PC 18:1_22:3

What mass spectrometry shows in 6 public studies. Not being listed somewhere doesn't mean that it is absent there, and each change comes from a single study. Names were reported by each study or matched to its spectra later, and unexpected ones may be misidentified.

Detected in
PANC-1 cells (Homo sapiens) — 2 studies
iPSC-derived cardiomyocytes (Homo sapiens) — 1 study
dedifferentiated liposarcoma cells (Homo sapiens) — 1 study
A549 cells (Homo sapiens) — 1 study
A549 cells (Homo sapiens with Rickettsia parkeri) — 1 study
MIA PaCa-2 cells (Homo sapiens) — 1 study
bone marrow-derived macrophages (Mus musculus) — 1 study

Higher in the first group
LPS plus IFNγ vs untreated — bone marrow-derived macrophages from mice — 1.8-fold (n=4)